**Polar metabolites in the vena cava of sedentary adult male F344 rats (HILIC positive mode)**

This sample is vena cava from six-month-old male Fischer 344 rats kept as sedentary controls during an eight-week treadmill endurance training programme. Each day the controls were placed on a treadmill that did not move. The tissue powder was extracted with solvent and profiled by hydrophilic interaction liquid chromatography–mass spectrometry in positive ion mode, which suits amino acids, carnitines and polar lipids.

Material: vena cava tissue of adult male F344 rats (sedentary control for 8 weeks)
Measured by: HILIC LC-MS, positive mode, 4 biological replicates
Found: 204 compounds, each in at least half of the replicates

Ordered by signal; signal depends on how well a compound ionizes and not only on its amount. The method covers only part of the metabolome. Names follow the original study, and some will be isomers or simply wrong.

1. Phosphocholine
2. Leucine
3. PC 36:2
4. Valine
5. Isoleucine
6. Phenylalanine
7. Carnitine
8. CAR 2:0
9. Tryptophan
10. SM 34:1;O2
11. Creatine
12. PE 38:4
13. Taurine
14. Glycerophosphocholine
15. Betaine
16. PE P-38:5
17. Tyrosine
18. LPC 16:0
19. PC O-36:5
20. PE P-36:5
21. SM with a 18:0 acyl chain
22. PE P-38:6
23. beta-Alanine
24. Histamine
25. ADMA
26. LPC 18:0
27. PE 36:2
28. Adenosine
29. PE P-40:7
30. PC 34:3
31. GABA
32. PE P-38:7
33. PE 36:4
34. Choline
35. PE 40:6
36. PC O-38:6
37. Nicotinamide
38. SDMA
39. Glutamine
40. LPC 20:3
41. PE P-36:3
42. Pantothenic acid
43. PE 38:6
44. SM 38:1;O2
45. PE P-34:2
46. PE 34:2
47. CAR 16:0
48. LPC 18:2
49. Cer 18:1;O2/24:1
50. PC 30:0
51. SM 40:1;O2
52. CAR 18:1
53. Acetylcholine
54. SM with a 18:1 acyl chain
55. PC P-38:7
56. PE 34:0
57. Inosine
58. Creatinine
59. SM 34:2;O2
60. Cer 18:1;O2/16:0
61. Glutamic acid
62. CAR 18:2
63. CAR 4:0
64. CAR 18:0
65. LPC 20:4
66. LPC 18:1
67. Biliverdin
68. PE P-34:3
69. Arginine
70. N-Acetylserotonin
71. Lysine
72. Proline
73. CAR 3:0
74. Gamma-butyrobetaine
75. Deoxycytidine
76. CAR 4:0;OH
77. Proline betaine
78. 5'-Methylthioadenosine
79. Cytidine
80. N6,N6,N6-Trimethyllysine
81. LPE 18:0
82. PC O-34:3
83. CAR 14:0
84. Homoarginine
85. Glutamyl-lysine
86. 1-Methylnicotinamide
87. PC 32:2
88. CAR 20:4
89. Linoleoyl ethanolamide
90. LPC 18:3
91. Trigonelline
92. Histidine
93. Serotonin
94. LPE 20:4
95. LPE 18:1
96. Sphingosine
97. Anserine
98. CAR 14:1
99. LPE 16:0
100. Guanosine
101. PC 34:4
102. CAR 5:0
103. Urocanic acid
104. LPE 20:0
105. Aspartic acid
106. N-alpha-Acetylarginine
107. Alanine
108. 3-Methylhistidine
109. Citrulline
110. Thiamine
111. LPC 22:6
112. CAR 12:0
113. 5-Methylcytidine
114. LPC 16:1
115. CAR DC 3:0;Me
116. Phytosphingosine
117. Methionine
118. S-Adenosylhomocysteine
119. CAR 14:2
120. Arachidoyl ethanolamide
121. N-Acetylleucine
122. Sphinganine
123. DG 34:1
124. Allantoin
125. N1-Acetylspermidine
126. Xanthine
127. Threonine
128. Carnosine
129. Asparagine
130. CAR 10:0
131. Hypotaurine
132. 5-Methylcytosine
133. S-Adenosylmethionine
134. Imidazoleacetic acid
135. CAR 8:0
136. Hydroxyproline
137. LPC 14:0
138. N-Lauroylglycine
139. Dimethylglycine
140. CAR 16:0;OH
141. Ornithine
142. CAR 18:1;OH
143. LPE 22:6
144. LPC P-18:1
145. LPC 22:5
146. N-Acetylornithine
147. CAR 20:0
148. Glycine
149. CAR 6:0
150. Imidazolepropionic acid
151. NMMA
152. Putrescine
153. Glycocholic acid
154. N-Acetylaspartic acid
155. CAR 12:1
156. LPE 18:3
157. LPC 20:5
158. LPC 22:4
159. N1-Methyl-2-pyridone-5-carboxamide
160. Serine
161. Pipecolic acid
162. CAR 3:0;DC
163. LPE 18:2
164. Phenylacetylglycine
165. N4-Acetylcytidine
166. S-Methylcysteine S-oxide
167. 3-Guanidinopropionic acid
168. Uric acid
169. C-Glycosyltryptophan
170. 1-Methyladenosine
171. Kynurenic acid
172. LPC 24:0
173. N-Acetylhistamine
174. 7-Methylguanine
175. LPC 20:1
176. N-Carbamoyl-beta-alanine
177. Hippuric acid
178. 1-Methylhistamine
179. Glutathione
180. Guanidoacetic acid
181. Cystine
182. N-Methylproline
183. 5-Hydroxytryptophol  detected in 3 of 4
184. CAR 5:1
185. Pseudouridine
186. N6-Acetyllysine
187. N-Acetylhistidine
188. CAR 7:0
189. Ala-Ala
190. Methylimidazoleacetic acid
191. LPC P-16:1
192. N6-Methyllysine
193. Oleoyl glycine
194. N6,N6-Dimethyllysine
195. Methionine sulfoxide
196. 4-Guanidinobutanoic acid
197. Acisoga
198. SM with a 14:0 acyl chain  detected in 2 of 4
199. Pantothenol
200. Pro-Gly
201. N-Acetylputrescine
202. Biopterin
203. Methylguanidine
204. Cadaverine

Phosphocholine, leucine, valine and isoleucine lead the list, with carnitine, acetylcarnitine and several phosphatidylcholine, plasmalogen and sphingomyelin species close behind. Because ionization efficiency varies between compounds, intensity rank is only a rough guide to abundance. Blood trapped in the vessel likely contributes part of the signal.